## Ixodes ricinus V5GSI9 – Putative glyoxylate/hydroxypyruvate reduct

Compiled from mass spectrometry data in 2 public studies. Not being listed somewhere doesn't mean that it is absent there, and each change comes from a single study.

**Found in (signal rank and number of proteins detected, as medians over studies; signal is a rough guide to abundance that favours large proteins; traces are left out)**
* midgut: no. 400 of 930 (2 studies, 170 to 630)

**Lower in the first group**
* 3 days of feeding vs unfed — midgut of adult female Ixodes ricinus ticks — quantified only in Unfed (n=3)
* 5 days of feeding vs unfed — midgut of adult female Ixodes ricinus ticks — quantified only in Unfed (n=3)